**SARS2, AA_TRNA_LIGASE_II domain-containing protein in Chlorocebus sabaeus**

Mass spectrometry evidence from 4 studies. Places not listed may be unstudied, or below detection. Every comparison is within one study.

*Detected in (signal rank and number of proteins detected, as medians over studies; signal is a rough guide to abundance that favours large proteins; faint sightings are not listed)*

COS-7 cells	#1900 of 7900 (1 study)
Vero E6 cells	#2300 of 5100 (2 studies, 1900 to 2700)
Vero E6 cells (Chlorocebus sabaeus with Severe acute respiratory syndrome coronavirus 2)	#2400 of 4400 (3 studies, 2100 to 2600)